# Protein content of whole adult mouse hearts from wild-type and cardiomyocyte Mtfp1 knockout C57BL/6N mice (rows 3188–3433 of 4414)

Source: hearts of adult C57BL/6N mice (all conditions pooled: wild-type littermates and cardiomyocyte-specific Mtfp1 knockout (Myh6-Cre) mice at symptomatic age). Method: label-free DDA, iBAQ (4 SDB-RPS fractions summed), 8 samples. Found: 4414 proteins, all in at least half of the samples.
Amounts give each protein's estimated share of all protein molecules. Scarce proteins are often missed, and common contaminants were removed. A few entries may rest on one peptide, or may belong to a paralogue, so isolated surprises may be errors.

Sik3 (Serine/threonine-protein kinase SIK3) [Q6P4S6]: 1.5 ppm; Efl1 (Elongation factor-like GTPase 1) [Q8C0D5]: 1.5 ppm; Slc27a4 (Long-chain fatty acid transport protein 4) [Q91VE0]: 1.5 ppm; Cox18 (Cytochrome c oxidase assembly protein COX18, mitochondrial) [Q8VC74]: 1.5 ppm; Prkca (Protein kinase C alpha type) [P20444]: 1.5 ppm; Itfg2 (KICSTOR complex protein ITFG2) [Q91WI7]: 1.5 ppm; Rab8b (Ras-related protein Rab-8B) [P61028]: 1.5 ppm; Tex264 (Testis-expressed protein 264 homolog) [E9Q137]: 1.5 ppm, found in 7 of 8; Aktip (AKT-interacting protein) [Q64362]: 1.5 ppm; Obsl1 (Obscurin-like protein 1) [D3YYU8]: 1.5 ppm; Sun2 (SUN domain-containing protein 2) [Q8BJS4]: 1.5 ppm; Ubfd1 (Ubiquitin domain-containing protein UBFD1) [Q78JW9]: 1.5 ppm; Epm2aip1 (EPM2A-interacting protein 1) [Q8VEH5]: 1.5 ppm; Igf2r (Cation-independent mannose-6-phosphate receptor) [Q07113]: 1.5 ppm; Coq10b (Coenzyme Q-binding protein COQ10 homolog B, mitochondrial) [Q3THF9]: 1.5 ppm; Thyn1 (Thymocyte nuclear protein 1) [Q91YJ3]: 1.5 ppm; Rap2b (Ras-related protein Rap-2b) [P61226]: 1.5 ppm, found in 7 of 8; Hif1an (Hypoxia-inducible factor 1-alpha inhibitor) [Q8BLR9]: 1.5 ppm; Nup58 (Nucleoporin p58/p45) [Q8R332]: 1.5 ppm; Tgfb1i1 (Transforming growth factor beta-1-induced transcript 1 protein) [Q62219]: 1.5 ppm.
Epn3 (Epsin-3) [Q91W69]: 1.5 ppm; Dcaf11 (DDB1- and CUL4-associated factor 11) [Q91VU6]: 1.5 ppm; Osbpl8 (Oxysterol-binding protein-related protein 8) [B9EJ86]: 1.5 ppm; Chkb (Choline/ethanolamine kinase) [O55229]: 1.5 ppm; Ilf2 (Interleukin enhancer-binding factor 2) [Q9CXY6]: 1.5 ppm; Prorp (Mitochondrial ribonuclease P catalytic subunit) [Q8JZY4]: 1.5 ppm; Lama2 (Laminin subunit alpha-2) [Q60675]: 1.5 ppm; Trim63 (E3 ubiquitin-protein ligase TRIM63) [Q38HM4]: 1.5 ppm; Lmf1 (Lipase maturation factor 1) [Q3U3R4]: 1.5 ppm; Ppih (Peptidyl-prolyl cis-trans isomerase) [A2BGI8]: 1.5 ppm; Lgals3bp (Galectin-3-binding protein) [Q07797]: 1.4 ppm; Rpa2 (Replication protein A 32 kDa subunit) [Q62193]: 1.4 ppm; Gnb5 (Guanine nucleotide-binding protein subunit beta-5) [P62881]: 1.4 ppm; Lage3 (EKC/KEOPS complex subunit Lage3) [Q9CR70]: 1.4 ppm, found in 5 of 8; Myo18b (Myosin XVIIIb) [E9PV66]: 1.4 ppm; Mgl2 (Macrophage galactose N-acetyl-galactosamine specific lectin 2) [Q8JZN1]: 1.4 ppm, found in 7 of 8; Dnajb11 (DnaJ homolog subfamily B member 11) [Q99KV1]: 1.4 ppm; Zfand1 (AN1-type zinc finger protein 1) [Q8BFR6]: 1.4 ppm; Copg2 (Coatomer subunit gamma-2) [Q9QXK3]: 1.4 ppm; Nectin2 (Nectin-2) [P32507]: 1.4 ppm.
F9 (Coagulation factor IX) [P16294]: 1.4 ppm; Tbc1d24 (TBC1 domain family member 24) [Q3UUG6]: 1.4 ppm; Tmem160 (Transmembrane protein 160) [Q9D938]: 1.4 ppm; Pxdn (Peroxidasin homolog) [Q3UQ28]: 1.4 ppm; Atl3 (Atlastin-3) [Q91YH5]: 1.4 ppm; Dnajc24 (DnaJ homolog subfamily C member 24) [Q91ZF0]: 1.4 ppm, found in 6 of 8; Aamp (Angio-associated migratory cell protein) [Q3TJ22]: 1.4 ppm; Mlh3 (MutL homolog 3) [Q68FG1]: 1.4 ppm; Pex16 (Peroxisomal membrane protein PEX16) [Q91XC9]: 1.4 ppm; Nudt4/Nudt11/Nudt10 (Diphosphoinositol polyphosphate phosphohydrolase 2) [Q8R2U6]: 1.4 ppm, found in 7 of 8; Cybc1 (Cytochrome b-245 chaperone 1) [Q3TYS2]: 1.4 ppm; Rnf2 (E3 ubiquitin-protein ligase RING2) [Q9CQJ4]: 1.4 ppm, found in 7 of 8; Slc39a14 (Metal cation symporter ZIP14) [Q75N73]: 1.4 ppm; Sf3b4 (Splicing factor 3B subunit 4) [Q8QZY9]: 1.4 ppm; Kpna2 (Importin subunit alpha-1) [P52293]: 1.4 ppm; Mindy1 (Ubiquitin carboxyl-terminal hydrolase MINDY-1) [Q76LS9]: 1.4 ppm; Q8C3W1 (Uncharacterized protein C1orf198 homolog): 1.4 ppm; Nasp (Nuclear autoantigenic sperm protein) [Q99MD9]: 1.4 ppm; Dst (Dystonin) [Q91ZU6]: 1.4 ppm; Dnajb1 (DnaJ homolog subfamily B member 1) [Q9QYJ3]: 1.4 ppm.
Phaf1 (Phagosome assembly factor 1) [Q922R1]: 1.4 ppm, found in 6 of 8; Fkbp5 (Peptidyl-prolyl cis-trans isomerase FKBP5) [Q64378]: 1.4 ppm; Adcy6 (Adenylate cyclase type 6) [Q01341]: 1.4 ppm; Mcl1 (Induced myeloid leukemia cell differentiation protein Mcl-1 homolog) [P97287]: 1.4 ppm; Nckap1 (Nck-associated protein 1) [P28660]: 1.4 ppm; Slc25a1 (Tricarboxylate transport protein, mitochondrial) [Q8JZU2]: 1.4 ppm; Rpa3 (Replication protein A 14 kDa subunit) [Q9CQ71]: 1.4 ppm, found in 7 of 8; Igfals (Insulin-like growth factor-binding protein complex acid labile subunit) [P70389]: 1.4 ppm; Adam10 (Disintegrin and metalloproteinase domain-containing protein 10) [O35598]: 1.4 ppm; Hbs1l (HBS1-like protein) [Q69ZS7]: 1.4 ppm; Hs1bp3 (HCLS1-binding protein 3) [Q3TC93]: 1.4 ppm; Elac2 (Zinc phosphodiesterase ELAC protein 2) [Q80Y81]: 1.4 ppm; Pdxdc1 (Pyridoxal-dependent decarboxylase domain-containing protein 1) [Q99K01]: 1.4 ppm; Creld2 (Protein disulfide isomerase Creld2) [Q9CYA0]: 1.4 ppm; Fnbp1 (Formin-binding protein 1) [Q80TY0]: 1.4 ppm, found in 7 of 8; Hnrnpll (Heterogeneous nuclear ribonucleoprotein L-like) [Q921F4]: 1.4 ppm; Tbce (Tubulin-specific chaperone E) [Q8CIV8]: 1.4 ppm; Rftn1 (Raftlin) [Q6A0D4]: 1.4 ppm; Exoc8 (Exocyst complex component 8) [Q6PGF7]: 1.4 ppm; Gbp9 (Guanylate-binding protein 9) [Q8BTS3]: 1.4 ppm.
Alox5 (Polyunsaturated fatty acid 5-lipoxygenase) [P48999]: 1.4 ppm; Sf3b1 (Splicing factor 3B subunit 1) [Q99NB9]: 1.4 ppm; Nmi (N-myc-interactor) [O35309]: 1.3 ppm; Slc25a29 (Mitochondrial basic amino acids transporter) [Q8BL03]: 1.3 ppm, found in 7 of 8; Hsd11b1 (11-beta-hydroxysteroid dehydrogenase 1) [P50172]: 1.3 ppm; Col15a1 (Collagen alpha-1(XV) chain) [O35206]: 1.3 ppm; Otud4 (OTU domain-containing protein 4) [B2RRE7]: 1.3 ppm; Naa25 (N-alpha-acetyltransferase 25, NatB auxiliary subunit) [Q8BWZ3]: 1.3 ppm; Ark2n (Protein ARK2N) [Q8BH50]: 1.3 ppm; Lrrc1 (Leucine-rich repeat-containing protein 1) [Q80VQ1]: 1.3 ppm; Ap1s1 (AP-1 complex subunit sigma-1A) [P61967]: 1.3 ppm, found in 7 of 8; Tfb1m (Dimethyladenosine transferase 1, mitochondrial) [Q8JZM0]: 1.3 ppm; 2700097O09Rik (RIKEN cDNA 2700097O09 gene) [Q6PGK3]: 1.3 ppm, found in 7 of 8; Rock1 (Rho-associated protein kinase 1) [P70335]: 1.3 ppm; Sub1 (Activated RNA polymerase II transcriptional coactivator p15) [P11031]: 1.3 ppm; Slc5a4b (Solute carrier family 5 member 4B) [Q91ZP4]: 1.3 ppm; Stradb (STE20-related kinase adapter protein beta) [Q8K4T3]: 1.3 ppm; Pdlim3 (PDZ and LIM domain protein 3) [O70209]: 1.3 ppm; Sirt4 (NAD-dependent protein lipoamidase sirtuin-4, mitochondrial) [Q8R216]: 1.3 ppm; Hnrnph3 (Heterogeneous nuclear ribonucleoprotein H3) [D3YWT1]: 1.3 ppm.
Irf3 (Interferon regulatory factor 3) [P70671]: 1.3 ppm; Mrpl52 (Large ribosomal subunit protein mL52) [Q9D0Y8]: 1.3 ppm, found in 6 of 8; Lpin1 (Phosphatidate phosphatase LPIN1) [Q91ZP3]: 1.3 ppm; Dnajc30 (DnaJ homolog subfamily C member 30, mitochondrial) [P59041]: 1.3 ppm, found in 7 of 8; Psmb10 (Proteasome subunit beta type-10) [O35955]: 1.3 ppm, found in 7 of 8; Dcaf7 (DDB1- and CUL4-associated factor 7) [P61963]: 1.3 ppm; Gosr2 (Golgi SNAP receptor complex member 2) [O35166]: 1.3 ppm; Gal3st4 (Galactose-3-O-sulfotransferase 4) [E9Q7N6]: 1.3 ppm; Poglut1 (Protein O-glucosyltransferase 1) [Q8BYB9]: 1.3 ppm; Abcd1 (ATP-binding cassette sub-family D member 1) [P48410]: 1.3 ppm; Pik3r1 (Phosphatidylinositol 3-kinase regulatory subunit alpha) [P26450]: 1.3 ppm; Arfip1 (Arfaptin-1) [G5E8V9]: 1.3 ppm; Ggt5 (Glutathione hydrolase 5 proenzyme) [Q9Z2A9]: 1.3 ppm; Ppp2r5c (Serine/threonine-protein phosphatase 2A 56 kDa regulatory subunit gamma isoform) [Q60996]: 1.3 ppm; Tns2 (Tensin-2) [Q8CGB6]: 1.3 ppm; Eif2s3y (Eukaryotic translation initiation factor 2 subunit 3, Y-linked) [Q9Z0N2]: 1.3 ppm; Rab4b (Ras-related protein Rab-4B) [Q91ZR1]: 1.3 ppm, found in 7 of 8; Aasdhppt (L-aminoadipate-semialdehyde dehydrogenase-phosphopantetheinyl transferase) [Q9CQF6]: 1.3 ppm; Nup43 (Nucleoporin Nup43) [P59235]: 1.3 ppm, found in 7 of 8; Pcmtd1 (Protein-L-isoaspartate O-methyltransferase domain-containing protein 1) [P59913]: 1.3 ppm.
Arrb1 (Beta-arrestin-1) [Q8BWG8]: 1.3 ppm, found in 7 of 8; Tor1aip2 (Torsin-1A-interacting protein 2) [Q8BYU6]: 1.3 ppm; Phldb1 (Pleckstrin homology-like domain family B member 1) [Q6PDH0]: 1.3 ppm; Lmnb1 (Lamin-B1) [P14733]: 1.3 ppm; Thnsl2 (Threonine synthase-like 2) [Q80W22]: 1.3 ppm; Manba (Beta-mannosidase) [Q8K2I4]: 1.3 ppm; Osgep (tRNA N6-adenosine threonylcarbamoyltransferase) [Q8BWU5]: 1.3 ppm; Ipo4 (Importin-4) [Q8VI75]: 1.3 ppm; Prelid2 (PRELI domain-containing protein 2) [Q0VBB0]: 1.2 ppm, found in 7 of 8; Lmod2 (Leiomodin-2) [Q3UHZ5]: 1.2 ppm; D17h6s53e (Uncharacterized protein C6orf47 homolog) [Q9Z1R4]: 1.2 ppm, found in 7 of 8; Gosr1 (Golgi SNAP receptor complex member 1) [O88630]: 1.2 ppm; Zpr1 (Zinc finger protein ZPR1) [Q62384]: 1.2 ppm, found in 7 of 8; Lyn (Tyrosine-protein kinase Lyn) [P25911]: 1.2 ppm; Dpp7 (Dipeptidyl peptidase 2) [Q9ET22]: 1.2 ppm, found in 7 of 8; Asl (Argininosuccinate lyase) [Q91YI0]: 1.2 ppm; Thumpd1 (THUMP domain-containing protein 1) [Q99J36]: 1.2 ppm; Srsf5 (Serine/arginine-rich splicing factor 5) [O35326]: 1.2 ppm, found in 7 of 8; Rbm14 (RNA-binding protein 14) [Q8C2Q3]: 1.2 ppm; Dmac2 (Distal membrane-arm assembly complex protein 2) [Q9D7K5]: 1.2 ppm.
Maoa (Amine oxidase [flavin-containing] A) [Q64133]: 1.2 ppm; Mtus2 (Microtubule-associated tumor suppressor candidate 2 homolog) [Q3UHD3]: 1.2 ppm; Golgb1 (Golgin B1) [E9QAH1]: 1.2 ppm; Smpd1 (Sphingomyelin phosphodiesterase) [Q04519]: 1.2 ppm; Mup2 (Major urinary protein 2) [P11589]: 1.2 ppm; Pck2 (Phosphoenolpyruvate carboxykinase [GTP], mitochondrial) [Q8BH04]: 1.2 ppm; Kif1c (Kinesin-like protein KIF1C) [O35071]: 1.2 ppm; Sf3b2 (Splicing factor 3B subunit 2) [Q3UJB0]: 1.2 ppm, found in 7 of 8; Wasf2 (Actin-binding protein WASF2) [Q8BH43]: 1.2 ppm; Mef2a (Myocyte-specific enhancer factor 2C) [A0A0H2UKB6]: 1.2 ppm, found in 6 of 8; Rcc1l (RCC1-like G exchanging factor-like protein) [Q9CYF5]: 1.2 ppm; Usp28 (Ubiquitin carboxyl-terminal hydrolase 28) [Q5I043]: 1.2 ppm; Slc44a1 (Choline transporter-like protein 1) [Q6X893]: 1.2 ppm, found in 7 of 8; Naa20 (N-alpha-acetyltransferase 20) [P61600]: 1.2 ppm, found in 7 of 8; Ppp1r13l (RelA-associated inhibitor) [Q5I1X5]: 1.2 ppm; Tsc22d3 (TSC22 domain family protein 3) [Q9Z2S7]: 1.2 ppm; Baz1b (Tyrosine-protein kinase BAZ1B) [Q9Z277]: 1.2 ppm, found in 6 of 8; H2-Aa (H-2 class II histocompatibility antigen, A-U alpha chain) [P14438]: 1.2 ppm; Fbxl20/Fbxl2 (F-box/LRR-repeat protein 20) [Q9CZV8]: 1.2 ppm, found in 7 of 8; Cnst (Consortin) [Q8CBC4]: 1.2 ppm.
Dip2c (Dip2c protein) [B2RQ71]: 1.2 ppm; Tjp2 (Tight junction protein 2) [Q9Z0U1]: 1.2 ppm; Pam (Peptidyl-glycine alpha-amidating monooxygenase) [P97467]: 1.2 ppm; Ppie (Peptidyl-prolyl cis-trans isomerase E) [Q9QZH3]: 1.2 ppm; Fsd2 (Fibronectin type III and SPRY domain-containing protein 2) [Q8BZ52]: 1.2 ppm; Gga1 (ADP-ribosylation factor-binding protein GGA1) [Q8R0H9]: 1.2 ppm; Mindy2 (Ubiquitin carboxyl-terminal hydrolase MINDY-2) [Q6PDI6]: 1.2 ppm; Tnks1bp1 (182 kDa tankyrase-1-binding protein) [P58871]: 1.2 ppm; Uba7 (Ubiquitin-like modifier-activating enzyme 7) [Q9DBK7]: 1.2 ppm; Wdr48 (WD repeat-containing protein 48) [Q8BH57]: 1.1 ppm; Ptk2 (Focal adhesion kinase 1) [P34152]: 1.1 ppm; Rab3gap1 (Rab3 GTPase-activating protein catalytic subunit) [Q80UJ7]: 1.1 ppm; Naa30 (N-alpha-acetyltransferase 30) [Q8CES0]: 1.1 ppm; Sh2d4a (SH2 domain-containing protein 4A) [Q9D7V1]: 1.1 ppm; Hdac2 (Histone deacetylase 2) [P70288]: 1.1 ppm; Accs (1-aminocyclopropane-1-carboxylate synthase-like protein 1) [A2AIG8]: 1.1 ppm, found in 7 of 8; Cdc42bpb (Serine/threonine-protein kinase MRCK beta) [Q7TT50]: 1.1 ppm; Pithd1 (PITH domain-containing protein 1) [Q8BWR2]: 1.1 ppm, found in 7 of 8; Plcg2 (1-phosphatidylinositol 4,5-bisphosphate phosphodiesterase gamma-2) [Q8CIH5]: 1.1 ppm; Pigt (GPI-anchor transamidase component PIGT) [Q8BXQ2]: 1.1 ppm, found in 7 of 8.
Serpina10 (Protein Z-dependent protease inhibitor) [Q8R121]: 1.1 ppm; Fkbp7 (Peptidyl-prolyl cis-trans isomerase FKBP7) [O54998]: 1.1 ppm; Josd2 (Josephin-2) [Q9CR30]: 1.1 ppm, found in 7 of 8; Pnkp (Bifunctional polynucleotide phosphatase/kinase) [Q9JLV6]: 1.1 ppm; Hcls1 (Hematopoietic lineage cell-specific protein) [P49710]: 1.1 ppm; Epha4 (Ephrin type-A receptor 4) [Q03137]: 1.1 ppm; Cct6b (T-complex protein 1 subunit zeta-2) [Q61390]: 1.1 ppm; Sntb2 (Beta-2-syntrophin) [Q61235]: 1.1 ppm; Tgoln1/Tgoln2 (Trans-Golgi network integral membrane protein 1) [Q62313]: 1.1 ppm; Rcc1 (Regulator of chromosome condensation) [Q8VE37]: 1.1 ppm; Vezt (Vezatin) [Q3ZK22]: 1.1 ppm, found in 7 of 8; Ufsp2 (Ufm1-specific protease 2) [Q99K23]: 1.1 ppm; Lamb2 (Laminin subunit beta-2) [Q61292]: 1.1 ppm; Mrm3 (rRNA methyltransferase 3, mitochondrial) [Q5ND52]: 1.1 ppm, found in 7 of 8; Hecw1 (E3 ubiquitin-protein ligase HECW1) [Q8K4P8]: 1.1 ppm; Hmgcs1 (Hydroxymethylglutaryl-CoA synthase, cytoplasmic) [Q8JZK9]: 1.1 ppm; Dhx15 (ATP-dependent RNA helicase DHX15) [O35286]: 1.1 ppm; Ccdc141 (Coiled-coil domain-containing protein 141) [E9Q8Q6]: 1.1 ppm; Mettl9 (Protein-L-histidine N-pros-methyltransferase) [Q9EPL4]: 1.1 ppm, found in 6 of 8; Hectd1 (E3 ubiquitin-protein ligase HECTD1) [Q69ZR2]: 1.1 ppm.
Wdr13 (WD repeat-containing protein 13) [Q91V09]: 1.1 ppm; Akap7 (A-kinase anchor protein 7 isoform gamma) [Q7TN79]: 1.1 ppm, found in 7 of 8; Man2c1 (Alpha-mannosidase 2C1) [Q91W89]: 1.1 ppm; Eif4a3 (Eukaryotic initiation factor 4A-III) [Q91VC3]: 1.1 ppm; Dok7 (Protein Dok-7) [Q18PE0]: 1.1 ppm, found in 7 of 8; Gpld1 (Phosphatidylinositol-glycan-specific phospholipase D) [O70362]: 1.1 ppm; Golga3 (Golgin subfamily A member 3) [P55937]: 1.1 ppm; Scrn1 (Secernin-1) [Q9CZC8]: 1.1 ppm, found in 7 of 8; Exoc7 (Exocyst complex component 7) [O35250]: 1.1 ppm; Stbd1 (Starch-binding domain-containing protein 1) [Q8C7E7]: 1.1 ppm; RO60 (RNA-binding protein Ro60) [O08848]: 1.1 ppm; Retreg3 (Reticulophagy regulator 3) [Q9CQV4]: 1.1 ppm, found in 7 of 8; Galnt2 (Polypeptide N-acetylgalactosaminyltransferase 2) [Q6PB93]: 1.1 ppm; Atg4b (Cysteine protease ATG4B) [Q8BGE6]: 1.1 ppm; Yif1b (Protein YIF1B) [Q9CX30]: 1.1 ppm, found in 6 of 8; Senp8 (Sentrin-specific protease 8) [Q9D2Z4]: 1.1 ppm; Cask (Peripheral plasma membrane protein CASK) [O70589]: 1.1 ppm, found in 6 of 8; Pi4kb (Phosphatidylinositol 4-kinase beta) [Q8BKC8]: 1.1 ppm; Mark3/Mark1 (MAP/microtubule affinity-regulating kinase 3) [Q03141]: 1.1 ppm; Usp19 (Ubiquitin carboxyl-terminal hydrolase 19) [Q3UJD6]: 1.1 ppm.
Mocs1 (Molybdenum cofactor biosynthesis protein 1) [Q5RKZ7]: 1.1 ppm, found in 7 of 8; Seh1l (Nucleoporin SEH1) [Q8R2U0]: 1.1 ppm; Ufsp1 (Ufm1-specific protease 1) [Q9CZP0]: 1.1 ppm; Pigs (GPI-anchor transamidase component PIGS) [Q6PD26]: 1.1 ppm; Bloc1s4 (Biogenesis of lysosome-related organelles complex 1 subunit 4) [Q8VED2]: 1.1 ppm, found in 6 of 8; Arl8a (ADP-ribosylation factor-like protein 8A) [Q8VEH3]: 1.1 ppm, found in 7 of 8; Atg5 (Autophagy protein 5) [Q99J83]: 1.1 ppm, found in 7 of 8; Pbld1/Pbld2 (Phenazine biosynthesis-like domain-containing protein 1) [Q9DCG6]: 1 ppm, found in 6 of 8; Vps13a (Intermembrane lipid transfer protein VPS13A) [Q5H8C4]: 1 ppm; Paqr9 (Membrane progesterone receptor epsilon) [Q6TCG2]: 1 ppm, found in 7 of 8; Fads3 (Fatty acid desaturase 3) [Q9JJE7]: 1 ppm; Snrpb2 (U2 small nuclear ribonucleoprotein B'') [Q9CQI7]: 1 ppm, found in 7 of 8; Pofut2 (GDP-fucose protein O-fucosyltransferase 2) [Q8VHI3]: 1 ppm; Plpp3 (Phospholipid phosphatase 3) [Q99JY8]: 1 ppm; Tti1 (TELO2-interacting protein 1 homolog) [Q91V83]: 1 ppm, found in 7 of 8; Sparc (SPARC) [P07214]: 1 ppm, found in 5 of 8; Rabgap1 (Rab GTPase-activating protein 1) [A2AWA9]: 1 ppm; Rangrf (Ran guanine nucleotide release factor) [Q9JIB0]: 1 ppm, found in 7 of 8; Gnb4 (Guanine nucleotide-binding protein subunit beta-4) [P29387]: 1 ppm; Rabl6 (Rab-like protein 6) [Q5U3K5]: 1 ppm.
Pcna (Proliferating cell nuclear antigen) [P17918]: 1 ppm, found in 6 of 8; Slain2 (SLAIN motif-containing protein 2) [Q8CI08]: 1 ppm; Mrm1 (rRNA methyltransferase 1, mitochondrial) [Q99J25]: 1 ppm; Phka1 (Phosphorylase b kinase regulatory subunit alpha, skeletal muscle isoform) [P18826]: 1 ppm; Jam2 (Junctional adhesion molecule B) [Q9JI59]: 1 ppm; Ube3c (Ubiquitin-protein ligase E3C) [Q80U95]: 1 ppm.